## Macaca mulatta Rabphilin-3A (RPH3A)

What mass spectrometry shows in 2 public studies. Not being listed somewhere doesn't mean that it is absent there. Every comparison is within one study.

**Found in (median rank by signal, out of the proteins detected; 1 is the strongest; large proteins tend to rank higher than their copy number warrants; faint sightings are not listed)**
• frontal pole; #260 of 6000 (1 study)
• supramarginal gyrus; #280 of 6200 (1 study)
• superior temporal gyrus; #300 of 6000 (1 study)
• hippocampus; #750 of 5800 (1 study)
• primary visual cortex; #500 of 1200 (1 study)
• entorhinal cortex; #550 of 1300 (1 study)
• dorsolateral prefrontal cortex; #510 of 1100 (1 study)
• hypothalamus; #1300 of 6100 (1 study)